**Polar metabolites in PTEN/TP53/NF1-knockout versus wild-type human brain organoids at four months**

Human iPSCs lacking PTEN, TP53 and NF1 were grown into brain organoids and compared with organoids from the unedited parent line after four months. NF1 loss raises RAS–MAPK signalling and is associated with the mesenchymal glioblastoma subtype. Whole-organoid polar metabolites were measured by HILIC LC-MS in positive mode. Unlike the wild-type organoids, the mutant organoids received the GSK3 inhibitor CHIR99021 and the MEK inhibitor PD0325901 during their first five days.

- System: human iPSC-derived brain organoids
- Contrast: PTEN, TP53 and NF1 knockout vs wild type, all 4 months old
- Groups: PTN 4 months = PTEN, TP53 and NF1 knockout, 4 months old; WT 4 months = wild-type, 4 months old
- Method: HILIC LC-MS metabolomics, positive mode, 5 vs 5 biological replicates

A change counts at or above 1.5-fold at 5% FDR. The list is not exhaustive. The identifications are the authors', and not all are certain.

Of 39 compounds tested, 5 were higher and 4 lower in “PTN 4 months” than in “WT 4 months”.

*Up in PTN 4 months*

| Name | Fold | Replicates agreeing |
| --- | --- | --- |
| Kynurenine | 11-fold | 5/5 |
| CDP-choline | 3.7-fold | 5/5 |
| 4-Hydroxyproline | 3.2-fold | 5/5 |
| Citrulline | 1.9-fold | 5/5 |
| CMP | 1.8-fold | 5/5 |

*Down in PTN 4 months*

| Name | Fold | Replicates agreeing |
| --- | --- | --- |
| ATP | 2.3-fold | 5/5 |
| Taurine | 2.1-fold | 5/5 |
| Betaine | 2-fold | 5/5 |
| Glutamine | 1.5-fold | 4/5 |

Kynurenine, a tryptophan metabolite that activates the aryl hydrocarbon receptor, shows the largest rise. 4-Hydroxyproline, which comes mainly from collagen, is also raised, as are the phosphatidylcholine precursor CDP-choline and CMP, which is released when CDP-choline is used. The brief early inhibitor treatment of the mutant organoids cannot be fully separated from the effect of the mutations.